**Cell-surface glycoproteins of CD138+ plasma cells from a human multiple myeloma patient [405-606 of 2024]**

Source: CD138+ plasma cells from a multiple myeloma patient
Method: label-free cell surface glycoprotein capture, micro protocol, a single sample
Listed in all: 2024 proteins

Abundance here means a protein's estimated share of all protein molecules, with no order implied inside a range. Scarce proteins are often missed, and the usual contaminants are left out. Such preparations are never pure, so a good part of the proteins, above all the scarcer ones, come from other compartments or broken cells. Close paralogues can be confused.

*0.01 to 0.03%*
gene name	accession	protein	usual location
ABCC1	P33527	Multidrug resistance-associated protein 1	cell membrane and basolateral cell membrane
ACAA2	P42765	3-ketoacyl-CoA thiolase, mitochondrial	mitochondrion
ACADM	P11310	Medium-chain specific acyl-CoA dehydrogenase, mitochondrial	mitochondrion
ACAT1	P24752	Acetyl-CoA acetyltransferase, mitochondrial	mitochondrion
ACO2	Q99798	Aconitate hydratase, mitochondrial	mitochondrion
ACOT13	Q9NPJ3	Acyl-coenzyme A thioesterase 13	cytoplasm and cytosol
ADPGK	Q9BRR6	ADP-dependent glucokinase	secreted
AGK	Q53H12	Acylglycerol kinase, mitochondrial	mitochondrion
AGPAT5	Q9NUQ2	1-acyl-sn-glycerol-3-phosphate acyltransferase epsilon	endoplasmic reticulum and nucleus
AHCY	P23526	Adenosylhomocysteinase	cytoplasm and melanosome
ALDH1B1	P30837	Aldehyde dehydrogenase X, mitochondrial	mitochondrion
ALDH1L2	Q3SY69	Mitochondrial 10-formyltetrahydrofolate dehydrogenase	mitochondrion
ALDOA	P04075	Fructose-bisphosphate aldolase A	cytoplasm and myofibril
ALG1	Q9BT22	Chitobiosyldiphosphodolichol beta-mannosyltransferase	endoplasmic reticulum
ANO6	Q4KMQ2	Anoctamin-6	cell membrane
ARL8B	Q9NVJ2	ADP-ribosylation factor-like protein 8B	late endosome membrane and lysosome
ATP2A3	Q93084	Sarcoplasmic/endoplasmic reticulum calcium ATPase 3	nucleus and endoplasmic reticulum
ATP5ME	P56385	ATP synthase F(0) complex subunit e, mitochondrial	mitochondrion
ATP5PF	P18859	ATP synthase peripheral stalk subunit F6, mitochondrial	mitochondrion
BTN3A2	P78410	Butyrophilin subfamily 3 member A2	cell membrane
BUB3	O43684	Mitotic checkpoint protein BUB3	nucleus and chromosome
C1QBP	Q07021	Complement component 1 Q subcomponent-binding protein, mitochondrial	mitochondrion and nucleus
CAPZA1	P52907	F-actin-capping protein subunit alpha-1	cytoplasm and cytoskeleton
CCT3	P49368	T-complex protein 1 subunit gamma	cytoplasm
CD300A	Q9UGN4	CMRF35-like molecule 8	cell membrane
CD53	P19397	Leukocyte surface antigen CD53	cell membrane and cell junction
CD55	P08174	Complement decay-accelerating factor	cell membrane and secreted
CHRM3	P20309	Muscarinic acetylcholine receptor M3	cell membrane and postsynaptic cell membrane
CISD1	Q9NZ45	CDGSH iron-sulfur domain-containing protein 1	mitochondrion
CLIC1	O00299	Chloride intracellular channel protein 1	nucleus and cytoplasm
CLN6	Q9NWW5	Ceroid-lipofuscinosis neuronal protein 6	endoplasmic reticulum
CLTC	Q00610	Clathrin heavy chain 1	cytoplasmic vesicle membrane and membrane
CNNM3	Q8NE01	Metal transporter CNNM3	cell membrane
COPA	P53621	Coatomer subunit alpha	cytoplasm and Golgi
COQ8A	Q8NI60	Atypical kinase COQ8A, mitochondrial	mitochondrion
CTSD	P07339	Cathepsin D	lysosome and melanosome
CYB5R3	P00387	NADH-cytochrome b5 reductase 3	endoplasmic reticulum and mitochondrion
CYBC1	Q9BQA9	Cytochrome b-245 chaperone 1	endoplasmic reticulum
CYCS	P99999	Cytochrome c	mitochondrion
DCXR	Q7Z4W1	L-xylulose reductase	membrane
DDX17	Q92841	Probable ATP-dependent RNA helicase DDX17	nucleus and nucleolus
DECR1	Q16698	2,4-dienoyl-CoA reductase [(3E)-enoyl-CoA-producing], mitochondrial	mitochondrion
DHCR7	Q9UBM7	7-dehydrocholesterol reductase	endoplasmic reticulum
DHX15	O43143	ATP-dependent RNA helicase DHX15	nucleus and nucleolus
DIMT1	Q9UNQ2	Dimethyladenosine transferase	nucleus and nucleoplasm
DPM3	Q9P2X0	Dolichol-phosphate mannosyltransferase subunit 3	endoplasmic reticulum
DSTN	P60981	Destrin	
ECI1	P42126	Enoyl-CoA delta isomerase 1, mitochondrial	mitochondrion
EDEM3	Q9BZQ6	ER degradation-enhancing alpha-mannosidase-like protein 3	endoplasmic reticulum
EIF4A1/EIF4A2	P60842	Eukaryotic initiation factor 4A-I	cytoplasm and perinuclear region
EIF4A3	P38919	Eukaryotic initiation factor 4A-III	nucleus and cytoplasm
EIF5A2/EIF5A/EIF5AL1	Q9GZV4	Eukaryotic translation initiation factor 5A-2	cytoplasm and nucleus
EMP3	P54852	Epithelial membrane protein 3	membrane
ENTPD1	P49961	Ectonucleoside triphosphate diphosphohydrolase 1	membrane and caveola
ETHE1	O95571	Persulfide dioxygenase ETHE1, mitochondrial	cytoplasm and nucleus
EVI2A	P22794	Protein EVI2A	membrane
F11R	Q9Y624	Junctional adhesion molecule A	cell junction and tight junction
GATM	P50440	Glycine amidinotransferase, mitochondrial	mitochondrion and cytoplasm
GGT1/GGT3P	P19440	Glutathione hydrolase 1 proenzyme	cell membrane
GLB1	P16278	Beta-galactosidase	lysosome and cytoplasm
GLT8D1	Q68CQ7	Glycosyltransferase 8 domain-containing protein 1	membrane
GNG5	P63218	Guanine nucleotide-binding protein G(I)/G(S)/G(O) subunit gamma-5	cell membrane
GSTK1	Q9Y2Q3	Glutathione S-transferase kappa 1	peroxisome
HADH	Q16836	Hydroxyacyl-coenzyme A dehydrogenase, mitochondrial	mitochondrion
HEXA	P06865	Beta-hexosaminidase subunit alpha	lysosome
HNRNPA2B1	P22626	Heterogeneous nuclear ribonucleoproteins A2/B1	nucleus and nucleoplasm
HNRNPC	P07910	Heterogeneous nuclear ribonucleoproteins C1/C2	nucleus
HNRNPK	P61978	Heterogeneous nuclear ribonucleoprotein K	cytoplasm and nucleus
HNRNPL	P14866	Heterogeneous nuclear ribonucleoprotein L	nucleus and nucleoplasm
HNRNPM	P52272	Heterogeneous nuclear ribonucleoprotein M	nucleus and nucleolus
HSPA13	P48723	Heat shock 70 kDa protein 13	microsome and endoplasmic reticulum
IARS1	P41252	Isoleucine--tRNA ligase, cytoplasmic	cytoplasm and cytosol
IARS2	Q9NSE4	Isoleucine--tRNA ligase, mitochondrial	mitochondrion
IFI16	Q16666	Gamma-interferon-inducible protein 16	nucleus and cytoplasm
IGF2R	P11717	Cation-independent mannose-6-phosphate receptor	Golgi and endosome membrane
ILVBL	A1L0T0	2-hydroxyacyl-CoA lyase 2	endoplasmic reticulum
IRAG2	Q12912	Inositol 1,4,5-triphosphate receptor associated 2	cytoplasm and endoplasmic reticulum
ISG15	P05161	Ubiquitin-like protein ISG15	cytoplasm and secreted
IVD	P26440	Isovaleryl-CoA dehydrogenase, mitochondrial	mitochondrion
KCNA3	P22001	Potassium voltage-gated channel subfamily A member 3	cell membrane and cytoplasm
LAMP1	P11279	Lysosome-associated membrane glycoprotein 1	lysosome and endosome membrane
LAMP5	Q9UJQ1	Lysosome-associated membrane glycoprotein 5	cell membrane and cytoplasmic vesicle
LAP3	P28838	Cytosol aminopeptidase	cytoplasm
LBR	Q14739	Delta(14)-sterol reductase LBR	nucleus and endoplasmic reticulum
LMF2	Q9BU23	Lipase maturation factor 2	endoplasmic reticulum
LMNA	P02545	Prelamin-A/C	nucleus and nucleoplasm
LUC7L2/LUC7L	Q9Y383	Putative RNA-binding protein Luc7-like 2	nucleus and nucleoplasm
M6PR	P20645	Cation-dependent mannose-6-phosphate receptor	lysosome
MAN1A1	P33908	Mannosyl-oligosaccharide 1,2-alpha-mannosidase IA	Golgi
MAN1A2	O60476	Mannosyl-oligosaccharide 1,2-alpha-mannosidase IB	Golgi
MAN2B1	O00754	Lysosomal alpha-mannosidase	lysosome
ME2	P23368	NAD-dependent malic enzyme, mitochondrial	mitochondrion
MESD	Q14696	LRP chaperone MESD	endoplasmic reticulum
MTDH	Q86UE4	Protein LYRIC	endoplasmic reticulum and nucleus
MYL6/MYL6B	P60660	Myosin light polypeptide 6	
NDUFAF3	Q9BU61	NADH dehydrogenase [ubiquinone] 1 alpha subcomplex assembly factor 3	nucleus and mitochondrion
NDUFB10	O96000	NADH dehydrogenase [ubiquinone] 1 beta subcomplex subunit 10	mitochondrion
NDUFB7	P17568	NADH dehydrogenase [ubiquinone] 1 beta subcomplex subunit 7	mitochondrion
NDUFB9	Q9Y6M9	NADH dehydrogenase [ubiquinone] 1 beta subcomplex subunit 9	mitochondrion
NDUFS7	O75251	NADH dehydrogenase [ubiquinone] iron-sulfur protein 7, mitochondrial	mitochondrion
NES	P48681	Nestin	
NIBAN1	Q9BZQ8	Protein Niban 1	cytoplasm and membrane
NIPSNAP2	O75323	Protein NipSnap homolog 2	mitochondrion
NLGN4X/NLGN4Y	Q8N0W4	Neuroligin-4, X-linked	cell membrane and postsynaptic density membrane
NME3	Q13232	Nucleoside diphosphate kinase 3	mitochondrion and cytoplasm
NNT	Q13423	NAD(P) transhydrogenase, mitochondrial	mitochondrion
NONO	Q15233	Non-POU domain-containing octamer-binding protein	nucleus and nucleolus
NPTN	Q9Y639	Neuroplastin	cell membrane and postsynaptic density
NUCB2	P80303	Nucleobindin-2	Golgi and membrane
PCK2	Q16822	Phosphoenolpyruvate carboxykinase [GTP], mitochondrial	mitochondrion
PDHA1	P08559	Pyruvate dehydrogenase E1 component subunit alpha, somatic form, mitochondrial	mitochondrion
PDIA5	Q14554	Protein disulfide-isomerase A5	endoplasmic reticulum
PGK1	P00558	Phosphoglycerate kinase 1	cytoplasm and cytosol
PGRMC2	O15173	Membrane-associated progesterone receptor component 2	membrane and nucleus
PHGDH	O43175	D-3-phosphoglycerate dehydrogenase	
PLOD3	O60568	Multifunctional procollagen lysine hydroxylase and glycosyltransferase LH3	rough endoplasmic reticulum and endoplasmic reticulum
PMPCB	O75439	Mitochondrial-processing peptidase subunit beta	mitochondrion
PPA2	Q9H2U2	Inorganic pyrophosphatase 2, mitochondrial	mitochondrion
PPOX	P50336	Protoporphyrinogen oxidase	mitochondrion
PRKDC	P78527	DNA-dependent protein kinase catalytic subunit	nucleus and nucleolus
PRMT1	Q99873	Protein arginine N-methyltransferase 1	nucleus and nucleoplasm
PTRH2	Q9Y3E5	Peptidyl-tRNA hydrolase 2, mitochondrial	mitochondrion
PYCR2	Q96C36	Pyrroline-5-carboxylate reductase 2	cytoplasm and mitochondrion
RAB10	P61026	Ras-related protein Rab-10	cytoplasmic vesicle membrane and Golgi
RAB11B/RAB11A	Q15907	Ras-related protein Rab-11B	recycling endosome membrane and cytoplasmic vesicle
RAB14	P61106	Ras-related protein Rab-14	recycling endosome and early endosome membrane
RAB1B	Q9H0U4	Ras-related protein Rab-1B	cytoplasm and membrane
RAB2A	P61019	Ras-related protein Rab-2A	endoplasmic reticulum and melanosome
RAB7A	P51149	Ras-related protein Rab-7a	cytoplasmic vesicle and phagosome membrane
RAB8A	P61006	Ras-related protein Rab-8A	cell membrane and Golgi
RBM25	P49756	RNA-binding protein 25	nucleus and cytoplasm
RBM39	Q14498	RNA-binding protein 39	nucleus
REEP5	Q00765	Receptor expression-enhancing protein 5	endoplasmic reticulum and sarcoplasmic reticulum membrane
RER1	O15258	Protein RER1	Golgi
RHOA/RHOC	P61586	Transforming protein RhoA	cell membrane and cytoplasm
RNASET2	O00584	Ribonuclease T2	secreted and lysosome
RPL15	P61313	Large ribosomal subunit protein eL15	cytoplasm
RPL30	P62888	Large ribosomal subunit protein eL30	cytoplasm
RPL31	P62899	Large ribosomal subunit protein eL31	cytoplasm
RPL34	P49207	Large ribosomal subunit protein eL34	cytoplasm and cytosol
RPL35A	P18077	Large ribosomal subunit protein eL33	cytoplasm
RPL36AL/RPL36A	Q969Q0	Ribosomal protein eL42-like	cytoplasm
RPL8	P62917	Large ribosomal subunit protein uL2	cytoplasm
RPLP1	P05386	Large ribosomal subunit protein P1	
RPS5	P46782	Small ribosomal subunit protein uS7	cytoplasm and nucleus
RPSA	P08865	Small ribosomal subunit protein uS2	cell membrane and cytoplasm
RUSF1	Q96GQ5	RUS family member 1	membrane
RUVBL2	Q9Y230	RuvB-like 2	nucleus and nucleoplasm
S100A4	P26447	Protein S100-A4	secreted and nucleus
SCARB2	Q14108	Lysosome membrane protein 2	lysosome
SDHC	Q99643	Succinate dehydrogenase cytochrome b560 subunit, mitochondrial	mitochondrion
SEC11A	P67812	Signal peptidase complex catalytic subunit SEC11A	endoplasmic reticulum
SF3B2	Q13435	Splicing factor 3B subunit 2	nucleus
SF3B5	Q9BWJ5	Splicing factor 3B subunit 5	nucleus
SIL1	Q9H173	Nucleotide exchange factor SIL1	endoplasmic reticulum
SLAMF6	Q96DU3	SLAM family member 6	cell membrane
SLC12A2	P55011	Solute carrier family 12 member 2	basolateral cell membrane
SLC25A12	O75746	Electrogenic aspartate/glutamate antiporter SLC25A12, mitochondrial	mitochondrion
SLC25A22	Q9H936	Mitochondrial glutamate carrier 1	mitochondrion
SLC25A4	P12235	ADP/ATP translocase 1	mitochondrion and membrane
SLC2A1	P11166	Solute carrier family 2, facilitated glucose transporter member 1	cell membrane and melanosome
SLC30A7	Q8NEW0	Zinc transporter 7	Golgi and cytoplasmic vesicle
SLC33A1	O00400	Acetyl-coenzyme A transporter 1	endoplasmic reticulum
SLC38A5	Q8WUX1	Sodium-coupled neutral amino acid transporter 5	cell membrane
SLC44A1	Q8WWI5	Choline transporter-like protein 1	cell membrane and mitochondrion
SLC5A6	Q9Y289	Sodium-dependent multivitamin transporter	cell membrane and apical cell membrane
SND1	Q7KZF4	Staphylococcal nuclease domain-containing protein 1	cytoplasm and nucleus
SNRPB2	P08579	U2 small nuclear ribonucleoprotein B''	nucleus
SNRPF	P62306	Small nuclear ribonucleoprotein F	cytoplasm and cytosol
SNRPG/SNRPGP15	P62308	Small nuclear ribonucleoprotein G	cytoplasm and cytosol
SNRPN/SNRPB	P63162	Small nuclear ribonucleoprotein-associated protein N	nucleus
SQOR	Q9Y6N5	Sulfide:quinone oxidoreductase, mitochondrial	mitochondrion
SRP9	P49458	Signal recognition particle 9 kDa protein	cytoplasm
SRPRA	P08240	Signal recognition particle receptor subunit alpha	endoplasmic reticulum
SSBP1	Q04837	Single-stranded DNA-binding protein, mitochondrial	mitochondrion
ST3GAL6	Q9Y274	Type 2 lactosamine alpha-2,3-sialyltransferase	Golgi
STAT1	P42224	Signal transducer and activator of transcription 1-alpha/beta	cytoplasm and nucleus
SUB1	P53999	Activated RNA polymerase II transcriptional coactivator p15	nucleus
TAP1	Q03518	Antigen peptide transporter 1	endoplasmic reticulum
TFAM	Q00059	Transcription factor A, mitochondrial	mitochondrion
TIMM44	O43615	Mitochondrial import inner membrane translocase subunit TIM44	mitochondrion
TM9SF4	Q92544	Transmembrane 9 superfamily member 4	membrane and Golgi
TMCO1	Q9UM00	Calcium load-activated calcium channel	endoplasmic reticulum and Golgi
TMEM165	Q9HC07	Putative divalent cation/proton antiporter TMEM165	Golgi
TMEM256	Q8N2U0	Transmembrane protein 256	membrane
TMX1	Q9H3N1	Thioredoxin-related transmembrane protein 1	endoplasmic reticulum and mitochondrion
TOMM22	Q9NS69	Mitochondrial import receptor subunit TOM22 homolog	mitochondrion
TOMM40	O96008	Mitochondrial import receptor subunit TOM40 homolog	mitochondrion
TOMM70	O94826	Mitochondrial import receptor subunit TOM70	mitochondrion
TOR1AIP1	Q5JTV8	Torsin-1A-interacting protein 1	nucleus
TRMT10C	Q7L0Y3	tRNA methyltransferase 10 homolog C	mitochondrion
TSPAN31	Q12999	Tetraspanin-31	membrane
TUBA4A	P68366	Tubulin alpha-4A chain	cytoplasm and cytoskeleton
TUBB8/TUBB8B	Q3ZCM7	Tubulin beta-8 chain	cytoplasm and cytoskeleton
TXNDC11	Q6PKC3	Thioredoxin domain-containing protein 11	endoplasmic reticulum
UGGT1	Q9NYU2	UDP-glucose:glycoprotein glucosyltransferase 1	endoplasmic reticulum
UQCRH	P07919	Cytochrome b-c1 complex subunit 6, mitochondrial	mitochondrion
UQCRQ	O14949	Cytochrome b-c1 complex subunit 8	mitochondrion
VARS1	P26640	Valine--tRNA ligase	
XRCC6	P12956	X-ray repair cross-complementing protein 6	nucleus and chromosome
YWHAE	P62258	14-3-3 protein epsilon	nucleus and cytoplasm
YWHAZ	P63104	14-3-3 protein zeta/delta	cytoplasm and melanosome